Proteins co-immunoprecipitated with HDAC6 from influenza A-infected mouse fibroblasts, wild type versus HDAC6 knockout

HDAC6 is a cytoplasmic deacetylase acting on α-tubulin and cortactin that also binds ubiquitinated cargo and has been linked to how influenza A virus enters and uncoats in cells. Wild-type and HDAC6 knockout mouse fibroblasts were infected with influenza A virus and HDAC6 was immunoprecipitated from each. The knockout pull-down serves as a background control for the antibody.

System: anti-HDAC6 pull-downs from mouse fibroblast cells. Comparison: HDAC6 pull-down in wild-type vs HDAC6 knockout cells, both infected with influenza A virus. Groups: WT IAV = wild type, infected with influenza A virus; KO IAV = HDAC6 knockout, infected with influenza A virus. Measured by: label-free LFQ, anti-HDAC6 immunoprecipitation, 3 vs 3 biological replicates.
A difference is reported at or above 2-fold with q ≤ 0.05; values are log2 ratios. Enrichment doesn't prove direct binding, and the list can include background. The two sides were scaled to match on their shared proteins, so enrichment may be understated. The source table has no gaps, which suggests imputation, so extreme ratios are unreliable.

Of 707 proteins tested, 49 were enriched.

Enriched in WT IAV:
gene,protein_id,description,log2_ratio,same_direction_in
Hdac6,Q9Z2V5,Protein deacetylase HDAC6,+9.0,3/3
Phldb2,Q8K1N2,Pleckstrin homology-like domain family B member 2,+7.4,3/3
Myo1d,Q5SYD0,Unconventional myosin-Id,+6.8,3/3
Erc1,Q99MI1,ELKS/Rab6-interacting/CAST family member 1,+6.4,3/3
Tmod3,Q9JHJ0,Tropomodulin-3,+5.3,3/3
Gsn,P13020,Gelsolin,+5.3,3/3
Svil,Q8K4L3,Supervillin,+5.2,3/3
Ppfibp1,Q8C8U0,Liprin-beta-1,+5.1,3/3
Col12a1,Q60847,Collagen alpha-1(XII) chain,+5.1,3/3
Rai14,Q9EP71,Ankycorbin,+4.9,3/3
Lima1,Q9ERG0,LIM domain and actin-binding protein 1,+4.9,3/3
Actr3,Q99JY9,Actin-related protein 3,+4.9,3/3
Myh10,Q61879,Myosin-10,+4.8,3/3
Mvp,Q9EQK5,Major vault protein,+4.5,3/3
Fn1,P11276,Fibronectin,+4.4,3/3
Calm1,Q3UKW2,Calmodulin,+4.3,3/3
Coro1c,Q9WUM4,Coronin-1C,+4.3,3/3
Col5a1,O88207,Collagen alpha-1(V) chain,+4.3,3/3
Glipr2,Q9CYL5,Golgi-associated plant pathogenesis-related protein 1,+4.2,3/3
Arpc1b,Q9WV32,Actin-related protein 2/3 complex subunit 1B,+4.2,3/3
Arpc3,Q9JM76,Actin-related protein 2/3 complex subunit 3,+4.1,3/3
Sptan1,P16546,"Spectrin alpha chain, non-erythrocytic 1",+4.0,3/3
Myo7a,P97479,Unconventional myosin-VIIa,+4.0,3/3
Clasp1,E9Q6L0,CLIP-associating protein 1,+3.9,3/3
Arpc4,P59999,Actin-related protein 2/3 complex subunit 4,+3.9,3/3
Gnai2,P08752,Guanine nucleotide-binding protein G(i) subunit alpha-2,+3.8,3/3
Thy1,P01831,Thy-1 membrane glycoprotein,+3.8,3/3
Mfge8,P21956,Lactadherin,+3.8,3/3
Fip1l1,Q9D824,Pre-mRNA 3'-end-processing factor FIP1,+3.7,3/3
Tgm2,P21981,Protein-glutamine gamma-glutamyltransferase 2,+3.7,3/3
Trio,Q0KL02,Triple functional domain protein,+3.5,3/3
Mid1,O70583,E3 ubiquitin-protein ligase Midline-1,+3.5,3/3
Gng12,Q9DAS9,Guanine nucleotide-binding protein G(I)/G(S)/G(O) subunit gamma-12,+3.4,3/3
Col1a1,P11087,Collagen alpha-1(I) chain,+3.4,3/3
Myo5a,D3Z4J3,Unconventional myosin-Va,+3.3,3/3
Rae1,Q8C570,mRNA export factor,+3.2,3/3
Myh9,Q8VDD5,Myosin-9,+3.2,3/3
Clasp2,Q8BRT1,CLIP-associating protein 2,+3.2,3/3
Actr2,P61161,Actin-related protein 2,+3.1,3/3
Myl6,Q60605,Myosin light polypeptide 6,+3.0,3/3
Mycbp2,Q7TPH6,E3 ubiquitin-protein ligase MYCBP2,+3.0,3/3
Phldb1,Q6PDH0,Pleckstrin homology-like domain family B member 1,+2.9,3/3
Fbxw8,Q8BIA4,F-box/WD repeat-containing protein 8,+2.8,3/3
Col3a1,P08121,Collagen alpha-1(III) chain,+2.7,3/3
Arpc2,Q9CVB6,Actin-related protein 2/3 complex subunit 2,+2.7,3/3
Afg2a,Q3UMC0,ATPase family gene 2 protein homolog A,+2.6,3/3
Pfkl,P12382,"ATP-dependent 6-phosphofructokinase, liver type",+2.6,3/3
Gnb2,P62880,Guanine nucleotide-binding protein G(I)/G(S)/G(T) subunit beta-2,+2.4,3/3
Hdlbp,Q8VDJ3,Vigilin,+2.4,3/3

Cortical actin regulators stand out: Arp2/3 complex subunits (Actr3, Arpc1b, Arpc3, Arpc4), gelsolin, supervillin, coronin-1C, Lima1 and tropomodulin-3, along with focal adhesion-linked proteins such as Phldb2 and liprin-β1. Extracellular matrix proteins such as fibronectin and collagens are more likely carried along nonspecifically, and since wild-type and knockout cells are separate lines, differences in their expression can contribute.